Mycobacterium tuberculosis narK2 (Probable nitrate/nitrite transporter NarK2) [P9WJY7]

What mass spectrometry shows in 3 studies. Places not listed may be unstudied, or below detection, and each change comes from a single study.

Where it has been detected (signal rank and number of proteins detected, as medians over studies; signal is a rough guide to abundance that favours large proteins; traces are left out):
- cultured cells	no. 1500 of 2500 (2 studies, 1400 to 1600)

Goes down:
- corramycin (0.125x MIC, 5 d) vs DMSO [Mycobacterium tuberculosis H37Ra cells grown in 7H9 medium with OADC]: 8.6× (n=4)
- acid stress pH 4.5 vs pH 6.5 [cell lysate of Mycobacterium tuberculosis clinical isolate S169 cultures]: quantified only in pH 6.5 (n=3)